## NP_001231465.1 (thrombospondin-1 precursor) in Sus scrofa

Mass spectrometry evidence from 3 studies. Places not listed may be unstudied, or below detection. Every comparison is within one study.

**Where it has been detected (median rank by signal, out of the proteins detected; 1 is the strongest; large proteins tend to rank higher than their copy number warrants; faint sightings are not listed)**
- skeletal muscle | #900 of 2100 (1 study)
- muscle satellite cells | #1000 of 2700 (1 study)

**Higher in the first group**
- satellite cells isolated from skeletal muscle of 3-day-old pigs and expanded in culture; differentiated vs proliferating, DMD: 3.2-fold (n=4)
- skeletal muscle of domestic pigs; DMD exon 52 deletion vs wild type, younger than 1 week: quantified only in DMD <1 week (n=4)